## Protein composition of decellularized human palmar fascia from people without Dupuytren's contracture (1 to 214 of 428)

Palmar fascia was collected during open carpal tunnel release surgery from patients unaffected by Dupuytren's contracture. This is the non-fibrotic comparison tissue for studies of that disease. The tissue was decellularized for three days in SDS and Triton X-100 to strip away cells and enrich extracellular matrix proteins, then solubilized, digested with Lys-C and trypsin, and analysed by label-free LC-MS/MS.

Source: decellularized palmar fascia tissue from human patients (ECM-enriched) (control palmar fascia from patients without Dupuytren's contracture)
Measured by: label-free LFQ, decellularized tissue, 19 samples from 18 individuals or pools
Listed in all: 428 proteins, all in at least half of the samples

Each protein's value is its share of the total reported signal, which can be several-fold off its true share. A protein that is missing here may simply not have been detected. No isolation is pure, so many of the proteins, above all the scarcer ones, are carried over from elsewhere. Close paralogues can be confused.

Collagen alpha-1(VI) chain (COL6A1): 9.1%; Collagen alpha-3(VI) chain (COL6A3): 8.4%; Cartilage intermediate layer protein 1 (CILP): 7.6%; Collagen alpha-2(VI) chain (COL6A2): 6.7%; Collagen alpha-2(I) chain (COL1A2): 4.8%; Fibrillin-1 (FBN1): 4%; Collagen alpha-1(I) chain (COL1A1): 3%; Decorin (DCN): 2.6%; Fibrinogen gamma chain (FGG): 2.6%; Cartilage oligomeric matrix protein (COMP): 2.6%; Plectin (PLEC): 2.5%; Fibrinogen alpha chain (FGA): 2.4%; Fibrinogen beta chain (FGB): 2.2%; Biglycan (BGN): 1.7%; Dermatopontin (DPT): 1.6%; Collagen alpha-1(XII) chain (COL12A1): 1.6%; Collagen alpha-1(III) chain (COL3A1): 1.6%; Transforming growth factor-beta-induced protein ig-h3 (TGFBI): 1.5%; Albumin (ALB): 1.4%; Serum amyloid P-component (APCS): 1.4%.
Immunoglobulin heavy constant gamma 1 (IGHG1): 1.3%; Microfibrillar-associated protein 5 (MFAP5): 1.2%; Phospholipase A2, membrane associated (PLA2G2A): 1.2%; Cartilage intermediate layer protein 2 (CILP2): 1.1%; Transthyretin (TTR): 1.1%; Tenascin-X (TNXB): 0.97%; Prolargin (PRELP): 0.94%; Immunoglobulin kappa constant (IGKC): 0.94%; Vitronectin (VTN): 0.91%; Fibronectin (FN1): 0.91%; Fibrillin-2 (FBN2): 0.74%; Collagen alpha-1(IV) chain (COL4A1): 0.65%; Protein AMBP (AMBP): 0.56%; Thrombospondin-4 (THBS4): 0.53%; Actin, cytoplasmic 1 (ACTB): 0.52%; Microfibrillar-associated protein 2 (MFAP2): 0.48%; Collagen alpha-2(IV) chain (COL4A2): 0.42%; Annexin A2 (ANXA2/ANXA2P2): 0.39%; Tenascin (TNC): 0.35%; Clusterin (CLU): 0.35%.
Basement membrane-specific heparan sulfate proteoglycan core protein (HSPG2): 0.34%; EMILIN-1 (EMILIN1): 0.33%; Tenomodulin (TNMD): 0.33%; Immunoglobulin lambda constant 2 (IGLC2/IGLC3/IGLC6): 0.29%; Collagen alpha-1(II) chain (COL2A1): 0.28%; Myocilin (MYOC): 0.28%; Lumican (LUM): 0.26%; Microfibril-associated glycoprotein 4 (MFAP4): 0.25%; Immunoglobulin heavy constant gamma 3 (IGHG3): 0.24%; Fibromodulin (FMOD): 0.24%; Periostin (POSTN): 0.23%; Asporin (ASPN): 0.23%; Keratin, type I cytoskeletal 10 (KRT10): 0.22%; Keratin, type II cytoskeletal 1 (KRT1): 0.21%; Angiopoietin-related protein 2 (ANGPTL2): 0.2%; Complement decay-accelerating factor (CD55): 0.19%; Collagen alpha-2(V) chain (COL5A2): 0.19%; Complement C4-A (C4A): 0.19%; Immunoglobulin heavy constant gamma 2 (IGHG2): 0.19%; Actin, alpha cardiac muscle 1 (ACTC1): 0.18%.
Proteoglycan 4 (PRG4): 0.17%; Fibulin-1 (FBLN1): 0.17%; Chymase (CMA1): 0.16%; Vimentin (VIM): 0.16%; Cold-inducible RNA-binding protein (CIRBP): 0.15%; Versican core protein (VCAN): 0.15%; Complement C3 (C3): 0.14%; Tryptase alpha/beta-1 (TPSAB1): 0.14%; Immunoglobulin heavy constant alpha 1 (IGHA1): 0.13%; Collagen alpha-1(VIII) chain (COL8A1): 0.13%; Band 3 anion transport protein (SLC4A1): 0.13%; Complement C1q tumor necrosis factor-related protein 3 (C1QTNF3): 0.13%; Caveolin-1 (CAV1): 0.12%; Protein S100-A4 (S100A4): 0.12%; Tubulin beta-4B chain (TUBB4B): 0.11%; Serine protease HTRA1 (HTRA1): 0.1%; Apolipoprotein E (APOE): 0.1%; Inter-alpha-trypsin inhibitor heavy chain H1 (ITIH1): 0.096%; Latent-transforming growth factor beta-binding protein 2 (LTBP2): 0.092%; Collagen alpha-2(VIII) chain (COL8A2): 0.092%.
Immunoglobulin heavy constant mu (IGHM): 0.092%; Putative elongation factor 1-alpha-like 3 (EEF1A1P5/EEF1A1/EEF1A2): 0.091%; Collagen alpha-1(XVI) chain (COL16A1): 0.091%; Protein S100-A6 (S100A6): 0.089%; Keratin, type II cytoskeletal 2 epidermal (KRT2): 0.089%; Keratin, type I cytoskeletal 9 (KRT9): 0.088%; Collagen alpha-1(XV) chain (COL15A1): 0.086%; Mimecan (OGN): 0.085%; Apolipoprotein A-IV (APOA4): 0.085%; Sushi repeat-containing protein SRPX2 (SRPX2): 0.079%; Protein S100-A11 (S100A11): 0.079%; Glyceraldehyde-3-phosphate dehydrogenase (GAPDH): 0.077%; Olfactomedin-like protein 1 (OLFML1): 0.075%; Gelsolin (GSN): 0.075%; Olfactomedin-like protein 3 (OLFML3): 0.072%; Complement C1q subcomponent subunit B (C1QB): 0.072%; Laminin subunit beta-2 (LAMB2): 0.072%; Procollagen C-endopeptidase enhancer 2 (PCOLCE2): 0.069%; Complement component C9 (C9): 0.067%; Galectin-1 (LGALS1): 0.065%.
Histone H1.2 (H1-2): 0.065%; Collagen alpha-1(XIV) chain (COL14A1): 0.062%; Neutrophil defensin 3 (DEFA3/DEFA1): 0.062%; Protein S100-A10 (S100A10): 0.061%; Collagen alpha-1(XVIII) chain (COL18A1): 0.06%; Serotransferrin (TF): 0.059%; Alpha-1-antitrypsin (SERPINA1): 0.059%; Annexin A1 (ANXA1): 0.058%; Fibulin-2 (FBLN2): 0.058%; Lysozyme C (LYZ): 0.055%; Complement factor H (CFH): 0.055%; Inter-alpha-trypsin inhibitor heavy chain H2 (ITIH2): 0.053%; Metalloproteinase inhibitor 3 (TIMP3): 0.052%; Fibulin-7 (FBLN7): 0.05%; Glutathione peroxidase 3 (GPX3): 0.049%; Tumor necrosis factor ligand superfamily member 12 (TNFSF12/TNFSF13): 0.048%; Protein-lysine 6-oxidase (LOX): 0.048%; Target of Nesh-SH3 (ABI3BP): 0.048%; Matrilin-2 (MATN2): 0.047%; Complement C1q subcomponent subunit C (C1QC): 0.047%.
EMILIN-2 (EMILIN2): 0.047%; Destrin (DSTN): 0.046%; Laminin subunit gamma-1 (LAMC1): 0.046%; Tubulin beta chain (TUBB): 0.042%; Immunoglobulin heavy constant gamma 4 (IGHG4): 0.042%; Mast cell carboxypeptidase A (CPA3): 0.041%; Neuroblast differentiation-associated protein AHNAK (AHNAK): 0.039%; Tubulin alpha-1B chain (TUBA1B): 0.039%; ADAMTS-like protein 4 (ADAMTSL4): 0.036%; Laminin subunit alpha-5 (LAMA5): 0.036%; Moesin (MSN): 0.036%; Peroxiredoxin-1 (PRDX1): 0.035%; Cartilage acidic protein 1 (CRTAC1): 0.034%; Immunoglobulin lambda-like polypeptide 5 (IGLL5/IGLC1): 0.033%; Latent-transforming growth factor beta-binding protein 1 (LTBP1): 0.033%; Keratin, type I cytoskeletal 14 (KRT14): 0.033%; Polyubiquitin-C (UBC): 0.033%; Transmembrane glycoprotein NMB (GPNMB): 0.032%; C-X-C motif chemokine 14 (CXCL14): 0.032%; Immunoglobulin kappa variable 3-20 (IGKV3-20): 0.032%.
CCN family member 5 (CCN5): 0.031%; Histidine-rich glycoprotein (HRG): 0.029%; Collagen alpha-3(V) chain (COL5A3): 0.028%; Interleukin-17D (IL17D): 0.028%; Unconventional myosin-Ic (MYO1C): 0.028%; Pyruvate kinase PKM (PKM): 0.027%; Beta-2-glycoprotein 1 (APOH): 0.027%; Collagen alpha-1(V) chain (COL5A1): 0.026%; EMILIN-3 (EMILIN3): 0.026%; Alpha-2-macroglobulin (A2M): 0.026%; Angiopoietin-related protein 5 (ANGPTL5): 0.026%; Angiopoietin-related protein 7 (ANGPTL7): 0.025%; Thioredoxin (TXN): 0.025%; Filamin-A (FLNA): 0.025%; Lactadherin (MFGE8): 0.025%; Prolow-density lipoprotein receptor-related protein 1 (LRP1): 0.024%; von Willebrand factor (VWF): 0.024%; Unconventional myosin-Id (MYO1D): 0.024%; Soluble scavenger receptor cysteine-rich domain-containing protein SSC5D (SSC5D): 0.024%; Immunoglobulin heavy variable 3-72 (IGHV3-72/IGHV3-73/IGHV3-15): 0.024%.
Plasminogen (PLG): 0.024%; Antileukoproteinase (SLPI): 0.023%; Apolipoprotein A-I (APOA1): 0.023%; Complement factor D (CFD): 0.023%; Ras-related C3 botulinum toxin substrate 1 (RAC1/RAC3): 0.023%; Coagulation factor XIII A chain (F13A1): 0.023%; Thrombospondin-1 (THBS1): 0.022%; Complement C1q subcomponent subunit A (C1QA): 0.022%; Procollagen C-endopeptidase enhancer 1 (PCOLCE): 0.022%; Tubulin epsilon and delta complex protein 2 (TEDC2): 0.022%; Matrix Gla protein (MGP): 0.021%; Extracellular superoxide dismutase [Cu-Zn] (SOD3): 0.021%; Guanine nucleotide-binding protein G(I)/G(S)/G(T) subunit beta-2 (GNB2): 0.021%; Thrombospondin-3 (THBS3): 0.021%; Protein S100-A9 (S100A9): 0.021%; Immunoglobulin kappa variable 3D-11 (IGKV3D-11/IGKV3-11): 0.02%; Prelamin-A/C (LMNA): 0.02%; Immunoglobulin kappa variable 2-28 (IGKV2-28/IGKV2D-28/IGKV2-40/…): 0.019%; Antithrombin-III (SERPINC1): 0.019%; Myosin light polypeptide 6 (MYL6): 0.019%.
Nidogen-1 (NID1): 0.018%; Alpha-actinin-1 (ACTN1): 0.018%; Caveolin-2 (CAV2): 0.018%; Cofilin-1 (CFL1): 0.017%; Plastin-3 (PLS3): 0.017%; Placenta-specific protein 9 (PLAC9): 0.017%; Cytokine receptor-like factor 1 (CRLF1): 0.017%; Transforming protein RhoA (RHOA): 0.017%; Immunoglobulin heavy variable 3-30-3 (IGHV3-30-3/IGHV3-64): 0.017%; Hemopexin (HPX): 0.017%; Ras GTPase-activating-like protein IQGAP1 (IQGAP1): 0.017%; Poly(rC)-binding protein 1 (PCBP1): 0.017%; Collagen alpha-1(XXI) chain (COL21A1): 0.016%; Alpha-1-antichymotrypsin (SERPINA3): 0.016%; Dihydropyrimidinase-related protein 2 (DPYSL2): 0.016%; Pleiotrophin (PTN): 0.016%; Thrombospondin type-1 domain-containing protein 4 (THSD4): 0.016%; Ezrin (EZR): 0.016%; Ras-related protein Rap-1b (RAP1B): 0.016%; Histone H3.3 (H3-3A/H3C15/H3C1/…): 0.016%.
Kininogen-1 (KNG1): 0.015%; Peptidyl-prolyl cis-trans isomerase A (PPIA): 0.015%; Sushi repeat-containing protein SRPX (SRPX): 0.015%; Keratin, type II cytoskeletal 5 (KRT5): 0.015%; CD9 antigen (CD9): 0.014%; Guanine nucleotide-binding protein G(i) subunit alpha-2 (GNAI2): 0.014%; Secreted phosphoprotein 24 (SPP2): 0.014%; Tropomyosin alpha-3 chain (TPM3): 0.014%; Aggrecan core protein (ACAN): 0.014%; Heat shock protein beta-1 (HSPB1): 0.013%; Prothrombin (F2): 0.013%; von Willebrand factor A domain-containing protein 1 (VWA1): 0.013%; MAM domain-containing protein 2 (MAMDC2): 0.013%; Lysyl oxidase homolog 1 (LOXL1): 0.013%.

Collagen VI chains and cartilage intermediate layer protein (CILP) lead the list, followed by type I collagen, fibrillin-1, decorin and COMP, consistent with a dense fibrous connective tissue that has fibrocartilage-like features. Fibrinogen chains, albumin, serum amyloid P and immunoglobulins are also prominent, so plasma proteins trapped in the matrix persist through decellularization. Intracellular proteins such as plectin and actin show that cell removal was incomplete. Values are each protein's share of the total signal, not absolute amounts, and the 19 replicates come from 18 individuals.